== MGAL_10B072105 – Heat shock protein 90kDa beta in Mytilus galloprovincialis ==

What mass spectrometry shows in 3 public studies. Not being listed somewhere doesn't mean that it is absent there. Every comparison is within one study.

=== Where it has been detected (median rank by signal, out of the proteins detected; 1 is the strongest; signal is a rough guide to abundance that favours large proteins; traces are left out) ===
  oocytes [#16 of 2700 (1 study)]
  gill [#24 of 3600 (1 study)]
  hemocytes [#46 of 1100 (1 study)]